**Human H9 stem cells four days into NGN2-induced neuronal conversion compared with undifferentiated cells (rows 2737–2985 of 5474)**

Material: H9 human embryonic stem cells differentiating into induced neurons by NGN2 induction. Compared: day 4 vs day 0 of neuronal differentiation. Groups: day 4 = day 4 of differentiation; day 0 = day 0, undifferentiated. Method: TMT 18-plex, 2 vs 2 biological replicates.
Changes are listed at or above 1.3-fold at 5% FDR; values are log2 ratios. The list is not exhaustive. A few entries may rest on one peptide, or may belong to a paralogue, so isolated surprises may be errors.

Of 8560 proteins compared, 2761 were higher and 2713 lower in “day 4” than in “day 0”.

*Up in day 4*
FLNC (Filamin-C): +0.9, 2/2 agree; LINC00526 (Putative uncharacterized protein encoded by LINC00526): +0.9, 2/2 agree; ERCC6 (DNA excision repair protein ERCC-6): +0.9, 2/2 agree; VPS54 (Vacuolar protein sorting-associated protein 54): +0.9, 2/2 agree; LRRC8B (Volume-regulated anion channel subunit LRRC8B): +0.9, 2/2 agree; NDUFB3 (NADH dehydrogenase [ubiquinone] 1 beta subcomplex subunit 3): +0.9, 2/2 agree; BLMH (Bleomycin hydrolase): +0.9, 2/2 agree; BCAT2 (Branched-chain-amino-acid aminotransferase, mitochondrial): +0.9, 2/2 agree; KAT6A (Histone acetyltransferase KAT6A): +0.9, 2/2 agree; ONECUT2 (One cut domain family member 2): +0.9, 2/2 agree; OCRL (Inositol polyphosphate 5-phosphatase OCRL): +0.9, 2/2 agree; LRP12 (Low-density lipoprotein receptor-related protein 12): +0.9, 2/2 agree; AMOTL2 (Angiomotin-like protein 2): +0.9, 2/2 agree; BBS5 (BBSome complex member BBS5): +0.9, 2/2 agree; MT-ND2 (NADH-ubiquinone oxidoreductase chain 2): +0.9, 2/2 agree; RAB4A (Ras-related protein Rab-4A): +0.9, 2/2 agree; XPNPEP3 (Xaa-Pro aminopeptidase 3): +0.9, 2/2 agree; CRBN (Protein cereblon): +0.9, 2/2 agree; WIPI2 (WD repeat domain phosphoinositide-interacting protein 2): +0.9, 2/2 agree; NFKB2 (Nuclear factor NF-kappa-B p100 subunit): +0.9, 2/2 agree; WASF1 (Actin-binding protein WASF1): +0.9, 2/2 agree; AMOTL1 (Angiomotin-like protein 1): +0.9, 2/2 agree; ATOX1 (Copper transport protein ATOX1): +0.9, 2/2 agree; CNNM4 (Metal transporter CNNM4): +0.9, 2/2 agree; WDR17 (WD repeat-containing protein 17): +0.9, 2/2 agree; FTO (Alpha-ketoglutarate-dependent dioxygenase FTO): +0.9, 2/2 agree.
GPRIN1 (G protein-regulated inducer of neurite outgrowth 1): +0.9, 2/2 agree; RALGAPB (Ral GTPase-activating protein subunit beta): +0.9, 2/2 agree; AIF1L (Allograft inflammatory factor 1-like): +0.9, 2/2 agree; SBF1 (Myotubularin-related protein 5): +0.9, 2/2 agree; CRADD (Death domain-containing protein CRADD): +0.9, 2/2 agree; TFDP2 (Transcription factor Dp-2): +0.9, 2/2 agree; SMARCA2 (SWI/SNF-related matrix-associated actin-dependent regulator of chromatin subfamily A member 2): +0.9, 2/2 agree; SLC25A14 (Brain mitochondrial carrier protein 1): +0.9, 2/2 agree; TSPAN14 (Tetraspanin-14): +0.9, 2/2 agree; PTS (6-pyruvoyl tetrahydrobiopterin synthase): +0.9, 2/2 agree; ABHD2 (Monoacylglycerol lipase ABHD2): +0.9, 2/2 agree; SNCA (Alpha-synuclein): +0.9, 2/2 agree; CACNG5 (Voltage-dependent calcium channel gamma-5 subunit): +0.9, 2/2 agree; CYRIA (CYFIP-related Rac1 interactor A): +0.9, 2/2 agree; EFCAB7 (EF-hand calcium-binding domain-containing protein 7): +0.9, 2/2 agree; ADGRL2 (Adhesion G protein-coupled receptor L2): +0.9, 2/2 agree; CAMKV (CaM kinase-like vesicle-associated protein): +0.9, 2/2 agree; GSTM1 (Glutathione S-transferase Mu 1): +0.9, 2/2 agree; TTC7A (Tetratricopeptide repeat protein 7A): +0.9, 2/2 agree; AKR1A1 (Aldo-keto reductase family 1 member A1): +0.9, 2/2 agree; POMGNT2 (Protein O-linked-mannose beta-1,4-N-acetylglucosaminyltransferase 2): +0.9, 2/2 agree; GNAS (Guanine nucleotide-binding protein G(s) subunit alpha isoforms XLas): +0.9, 2/2 agree; FAM120C (Constitutive coactivator of PPAR-gamma-like protein 2): +0.9, 2/2 agree; ARRB2 (Beta-arrestin-2): +0.9, 2/2 agree; ATP5F1E (ATP synthase F(1) complex subunit epsilon, mitochondrial): +0.9, 2/2 agree; STARD10 (START domain-containing protein 10): +0.9, 2/2 agree.
TMEM94 (Transmembrane protein 94): +0.9, 2/2 agree; SOS1 (Son of sevenless homolog 1): +0.9, 2/2 agree; RPRD1B (Regulation of nuclear pre-mRNA domain-containing protein 1B): +0.9, 2/2 agree; BBS9 (Protein PTHB1): +0.9, 2/2 agree; STAM (Signal transducing adapter molecule 1): +0.9, 2/2 agree; TMEM260 (Protein O-mannosyl-transferase TMEM260): +0.9, 2/2 agree; PRKAR2A (cAMP-dependent protein kinase type II-alpha regulatory subunit): +0.9, 2/2 agree; SUCLG1 (Succinate--CoA ligase [ADP/GDP-forming] subunit alpha, mitochondrial): +0.9, 2/2 agree; TGFBRAP1 (Transforming growth factor-beta receptor-associated protein 1): +0.9, 2/2 agree; AK1 (Adenylate kinase isoenzyme 1): +0.9, 2/2 agree; IGSF3 (Immunoglobulin superfamily member 3): +0.9, 2/2 agree; NUDT16 (U8 snoRNA-decapping enzyme): +0.9, 2/2 agree; ACTN1 (Alpha-actinin-1): +0.9, 2/2 agree; CARD8 (Caspase recruitment domain-containing protein 8): +0.9, 2/2 agree; PHKB (Phosphorylase b kinase regulatory subunit beta): +0.9, 2/2 agree; PRX (Periaxin): +0.9, 2/2 agree; TBC1D24 (TBC1 domain family member 24): +0.9, 2/2 agree; PEX11B (Peroxisomal membrane protein 11B): +0.9, 2/2 agree; ANP32A (Acidic leucine-rich nuclear phosphoprotein 32 family member A): +0.9, 2/2 agree; TMEM104 (Transmembrane protein 104): +0.9, 2/2 agree; FAM20B (Glycosaminoglycan xylosylkinase): +0.9, 2/2 agree; GDAP1 (Ganglioside-induced differentiation-associated protein 1): +0.9, 2/2 agree; C10orf53 (UPF0728 protein C10orf53): +0.9, 2/2 agree; ARMH3 (Armadillo-like helical domain-containing protein 3): +0.9, 2/2 agree; MAP2K5 (Dual specificity mitogen-activated protein kinase kinase 5): +0.9, 2/2 agree; EFR3A (Protein EFR3 homolog A): +0.9, 2/2 agree.
SLC12A6 (Solute carrier family 12 member 6): +0.9, 2/2 agree; BCR (Breakpoint cluster region protein): +0.9, 2/2 agree; RHOBTB3 (Rho-related BTB domain-containing protein 3): +0.9, 2/2 agree; SNAP91 (Clathrin coat assembly protein AP180): +0.9, 2/2 agree; CCDC97 (Coiled-coil domain-containing protein 97): +0.9, 2/2 agree; HS1BP3 (HCLS1-binding protein 3): +0.9, 2/2 agree; GNB3 (Guanine nucleotide-binding protein G(I)/G(S)/G(T) subunit beta-3): +0.9, 2/2 agree; RNF123 (E3 ubiquitin-protein ligase RNF123): +0.9, 2/2 agree; ACO2 (Aconitate hydratase, mitochondrial): +0.9, 2/2 agree; ZKSCAN8 (Zinc finger protein with KRAB and SCAN domains 8): +0.9, 2/2 agree; TMEFF1 (Tomoregulin-1): +0.9, 2/2 agree; SLC35A5 (UDP-sugar transporter protein SLC35A5): +0.9, 2/2 agree; PRCP (Lysosomal Pro-X carboxypeptidase): +0.9, 2/2 agree; LRCH1 (Leucine-rich repeat and calponin homology domain-containing protein 1): +0.9, 2/2 agree; CCDC88A (Girdin): +0.9, 2/2 agree; NEDD4 (E3 ubiquitin-protein ligase NEDD4): +0.9, 2/2 agree; UBE2E3 (Ubiquitin-conjugating enzyme E2 E3): +0.9, 2/2 agree; LOXL3 (Lysyl oxidase homolog 3): +0.9, 2/2 agree; NUDT10 (Diphosphoinositol polyphosphate phosphohydrolase 3-alpha): +0.9, 2/2 agree; PRDX5 (Peroxiredoxin-5, mitochondrial): +0.9, 2/2 agree; CORO7 (Coronin-7): +0.9, 2/2 agree; UFL1 (E3 UFM1-protein ligase 1): +0.9, 2/2 agree; KAT14 (Cysteine-rich protein 2-binding protein): +0.9, 2/2 agree; MED12 (Mediator of RNA polymerase II transcription subunit 12): +0.9, 2/2 agree; MACROD1 (ADP-ribose glycohydrolase MACROD1): +0.9, 2/2 agree; ARFGAP3 (ADP-ribosylation factor GTPase-activating protein 3): +0.9, 2/2 agree.
TMEM126A (Transmembrane protein 126A): +0.9, 2/2 agree; OSGEPL1 (tRNA N6-adenosine threonylcarbamoyltransferase, mitochondrial): +0.9, 2/2 agree; DMAC2L (ATP synthase subunit s, mitochondrial): +0.9, 2/2 agree; STN1 (CST complex subunit STN1): +0.9, 2/2 agree; PBXIP1 (Pre-B-cell leukemia transcription factor-interacting protein 1): +0.9, 2/2 agree; NEIL2 (Endonuclease 8-like 2): +0.9, 2/2 agree; TPD52L1 (Tumor protein D53): +0.9, 2/2 agree; SKP1 (S-phase kinase-associated protein 1): +0.9, 2/2 agree; MAPDA (N6-Methyl-AMP deaminase): +0.9, 2/2 agree; RNFT2 (E3 ubiquitin-protein ligase RNFT2): +0.9, 2/2 agree; RMC1 (Regulator of MON1-CCZ1 complex): +0.9, 2/2 agree; NTAN1 (Protein N-terminal asparagine amidohydrolase): +0.9, 2/2 agree; OGA (Protein O-GlcNAcase): +0.9, 2/2 agree; RAP2B (Ras-related protein Rap-2b): +0.9, 2/2 agree; AFAP1L1 (Actin filament-associated protein 1-like 1): +0.9, 2/2 agree; RAB5B (Ras-related protein Rab-5B): +0.9, 2/2 agree; FBRS (Probable fibrosin-1): +0.9, 2/2 agree; SLC25A40 (Mitochondrial glutathione transporter SLC25A40): +0.9, 2/2 agree; ZDBF2 (DBF4-type zinc finger-containing protein 2): +0.9, 2/2 agree; ELF1 (ETS-related transcription factor Elf-1): +0.9, 2/2 agree; MCEE (Methylmalonyl-CoA epimerase, mitochondrial): +0.9, 2/2 agree.

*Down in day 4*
WDR3 (WD repeat-containing protein 3): -0.9, 2/2 agree; THOC1 (THO complex subunit 1): -0.9, 2/2 agree; CCDC137 (Coiled-coil domain-containing protein 137): -0.9, 2/2 agree; PSME3 (Proteasome activator complex subunit 3): -0.9, 2/2 agree; NMRAL1 (NmrA-like family domain-containing protein 1): -0.9, 2/2 agree; TSHZ3 (Teashirt homolog 3): -0.8, 2/2 agree; TBC1D17 (TBC1 domain family member 17): -0.8, 2/2 agree; NOB1 (RNA-binding protein NOB1): -0.8, 2/2 agree; UNG (Uracil-DNA glycosylase): -0.8, 2/2 agree; NIFK (MKI67 FHA domain-interacting nucleolar phosphoprotein): -0.8, 2/2 agree; ZNF620 (Zinc finger protein 620): -0.8, 2/2 agree; PLEKHH3 (Pleckstrin homology domain-containing family H member 3): -0.8, 2/2 agree; PRKCQ (Protein kinase C theta type): -0.8, 2/2 agree; RPS13 (Small ribosomal subunit protein uS15): -0.8, 2/2 agree; LYN (Tyrosine-protein kinase Lyn): -0.8, 2/2 agree; RITA1 (RBPJ-interacting and tubulin-associated protein 1): -0.8, 2/2 agree; DHPS (Deoxyhypusine synthase): -0.8, 2/2 agree; USP28 (Ubiquitin carboxyl-terminal hydrolase 28): -0.8, 2/2 agree; LRR1 (Leucine-rich repeat protein 1): -0.8, 2/2 agree; CNKSR1 (Connector enhancer of kinase suppressor of ras 1): -0.8, 2/2 agree; NUDT4B (Diphosphoinositol polyphosphate phosphohydrolase NUDT4B): -0.8, 2/2 agree; ZNF829 (Zinc finger protein 829): -0.8, 2/2 agree; HSPD1 (60 kDa heat shock protein, mitochondrial): -0.8, 2/2 agree; ATG2A (Autophagy-related protein 2 homolog A): -0.8, 2/2 agree; HIP1R (Huntingtin-interacting protein 1-related protein): -0.8, 2/2 agree; RIMS3 (Regulating synaptic membrane exocytosis protein 3): -0.8, 2/2 agree; GART (Trifunctional purine biosynthetic protein adenosine-3): -0.8, 2/2 agree.
KCTD3 (BTB/POZ domain-containing protein KCTD3): -0.8, 2/2 agree; NUP93 (Nuclear pore complex protein Nup93): -0.8, 2/2 agree; UNC5B (Netrin receptor UNC5B): -0.8, 2/2 agree; PMS1 (PMS1 protein homolog 1): -0.8, 2/2 agree; URB2 (Unhealthy ribosome biogenesis protein 2 homolog): -0.8, 2/2 agree; UBR4 (E3 ubiquitin-protein ligase UBR4): -0.8, 2/2 agree; GRSF1 (G-rich sequence factor 1): -0.8, 2/2 agree; RPUSD4 (Pseudouridylate synthase RPUSD4, mitochondrial): -0.8, 2/2 agree; GLI2 (Zinc finger protein GLI2): -0.8, 2/2 agree; RPL13A (Large ribosomal subunit protein uL13): -0.8, 2/2 agree; PSMG3 (Proteasome assembly chaperone 3): -0.8, 2/2 agree; CPAP (Centrosomal P4.1-associated protein): -0.8, 2/2 agree; PGRMC2 (Membrane-associated progesterone receptor component 2): -0.8, 2/2 agree; RIOX1 (Ribosomal oxygenase 1): -0.8, 2/2 agree; WDR53 (WD repeat-containing protein 53): -0.8, 2/2 agree; TRMT44 (Probable tRNA (uracil-O(2)-)-methyltransferase): -0.8, 2/2 agree; NAV2 (Neuron navigator 2): -0.8, 2/2 agree; DCP2 (m7GpppN-mRNA hydrolase): -0.8, 2/2 agree; SLC35A2 (UDP-galactose translocator): -0.8, 2/2 agree; NHSL1 (NHS-like protein 1): -0.8, 2/2 agree; ITGA2 (Integrin alpha-2): -0.8, 2/2 agree; SLC44A1 (Choline transporter-like protein 1): -0.8, 2/2 agree; RPL11 (Large ribosomal subunit protein uL5): -0.8, 2/2 agree; BCAP31 (B-cell receptor-associated protein 31): -0.8, 2/2 agree; NARS1 (Asparagine--tRNA ligase, cytoplasmic): -0.8, 2/2 agree; NUP160 (Nuclear pore complex protein Nup160): -0.8, 2/2 agree; IRF3 (Interferon regulatory factor 3): -0.8, 2/2 agree.
RPS23 (Small ribosomal subunit protein uS12): -0.8, 2/2 agree; ANTKMT (Adenine nucleotide translocase lysine N-methyltransferase): -0.8, 2/2 agree; GEMIN4 (Gem-associated protein 4): -0.8, 2/2 agree; MYL12B (Myosin regulatory light chain 12B): -0.8, 2/2 agree; MCM8 (DNA helicase MCM8): -0.8, 2/2 agree; SMARCD2 (SWI/SNF-related matrix-associated actin-dependent regulator of chromatin subfamily D member 2): -0.8, 2/2 agree; USP39 (Ubiquitin carboxyl-terminal hydrolase 39): -0.8, 2/2 agree; DHCR7 (7-dehydrocholesterol reductase): -0.8, 2/2 agree; PABPC1 (Polyadenylate-binding protein 1): -0.8, 2/2 agree; NACA (Nascent polypeptide-associated complex subunit alpha, muscle-specific form): -0.8, 2/2 agree; NACA4P (Putative nascent polypeptide-associated complex subunit alpha-like protein): -0.8, 2/2 agree; SOCS6 (Suppressor of cytokine signaling 6): -0.8, 2/2 agree; EIF2S1 (Eukaryotic translation initiation factor 2 subunit 1): -0.8, 2/2 agree; GLRX3 (Glutaredoxin-3): -0.8, 2/2 agree; CDC14B (Dual specificity protein phosphatase CDC14B): -0.8, 2/2 agree; PICK1 (PRKCA-binding protein): -0.8, 2/2 agree; PHLDB1 (Pleckstrin homology-like domain family B member 1): -0.8, 2/2 agree; NOP14 (Nucleolar protein 14): -0.8, 2/2 agree; CDC37L1 (Hsp90 co-chaperone Cdc37-like 1): -0.8, 2/2 agree; CEP131 (Centrosomal protein of 131 kDa): -0.8, 2/2 agree; PEX5L (PEX5-related protein): -0.8, 2/2 agree; PGPEP1 (Pyroglutamyl-peptidase 1): -0.8, 2/2 agree; DR1 (Protein Dr1): -0.8, 2/2 agree; TSEN54 (tRNA-splicing endonuclease subunit Sen54): -0.8, 2/2 agree; SHQ1 (Protein SHQ1 homolog): -0.8, 2/2 agree; WDHD1 (WD repeat and HMG-box DNA-binding protein 1): -0.8, 2/2 agree; RPL27A (Large ribosomal subunit protein uL15): -0.8, 2/2 agree.
KIF27 (Kinesin-like protein KIF27): -0.8, 2/2 agree; FAM3C (Protein FAM3C): -0.8, 2/2 agree; SLC16A1 (Monocarboxylate transporter 1): -0.8, 2/2 agree; PDLIM5 (PDZ and LIM domain protein 5): -0.8, 2/2 agree; ARMCX5 (Armadillo repeat-containing X-linked protein 5): -0.8, 2/2 agree; SAFB2 (Scaffold attachment factor B2): -0.8, 2/2 agree; ACLY (ATP-citrate synthase): -0.8, 2/2 agree; NOP53 (Ribosome biogenesis protein NOP53): -0.8, 2/2 agree; TFAM (Transcription factor A, mitochondrial): -0.8, 2/2 agree; ARHGEF40 (Rho guanine nucleotide exchange factor 40): -0.8, 2/2 agree; NINL (Ninein-like protein): -0.8, 2/2 agree; CA2 (Carbonic anhydrase 2): -0.8, 2/2 agree; MIPEP (Mitochondrial intermediate peptidase): -0.8, 2/2 agree; RPF1 (Ribosome production factor 1): -0.8, 2/2 agree; RRP9 (U3 small nucleolar RNA-interacting protein 2): -0.8, 2/2 agree; MMP15 (Matrix metalloproteinase-15): -0.8, 2/2 agree; NUP133 (Nuclear pore complex protein Nup133): -0.8, 2/2 agree; NAA40 (N-alpha-acetyltransferase 40): -0.8, 2/2 agree; ZNF593 (Zinc finger protein 593): -0.8, 2/2 agree; WBP2 (WW domain-binding protein 2): -0.8, 2/2 agree; TSR2 (Pre-rRNA-processing protein TSR2 homolog): -0.8, 2/2 agree; SCUBE2 (Signal peptide, CUB and EGF-like domain-containing protein 2): -0.8, 2/2 agree; CDYL (Chromodomain Y-like protein): -0.8, 2/2 agree; NKRF (NF-kappa-B-repressing factor): -0.8, 2/2 agree; TAF5 (Transcription initiation factor TFIID subunit 5): -0.8, 2/2 agree; SHC1 (SHC-transforming protein 1): -0.8, 2/2 agree; EIF5A (Eukaryotic translation initiation factor 5A-1): -0.8, 2/2 agree.
NDEL1 (Nuclear distribution protein nudE-like 1): -0.8, 2/2 agree; ATP13A2 (Polyamine-transporting ATPase 13A2): -0.8, 2/2 agree; HMGN3 (High mobility group nucleosome-binding domain-containing protein 3): -0.8, 2/2 agree; BAHD1 (Bromo adjacent homology domain-containing 1 protein): -0.8, 2/2 agree; ERCC2 (General transcription and DNA repair factor IIH helicase subunit XPD): -0.8, 2/2 agree; OTUD4 (OTU domain-containing protein 4): -0.8, 2/2 agree; GIGYF1 (GRB10-interacting GYF protein 1): -0.8, 2/2 agree; SURF6 (Surfeit locus protein 6): -0.8, 2/2 agree; ABHD17C (Alpha/beta hydrolase domain-containing protein 17C): -0.8, 2/2 agree; PHRF1 (PHD and RING finger domain-containing protein 1): -0.8, 2/2 agree; MAD2L2 (Mitotic spindle assembly checkpoint protein MAD2B): -0.8, 2/2 agree; CENPQ (Centromere protein Q): -0.8, 2/2 agree; CKMT1A (Creatine kinase U-type, mitochondrial): -0.8, 2/2 agree; SH3BP4 (SH3 domain-binding protein 4): -0.8, 2/2 agree; CLNS1A (Methylosome subunit pICln): -0.8, 2/2 agree; GALNT7 (N-acetylgalactosaminyltransferase 7): -0.8, 2/2 agree.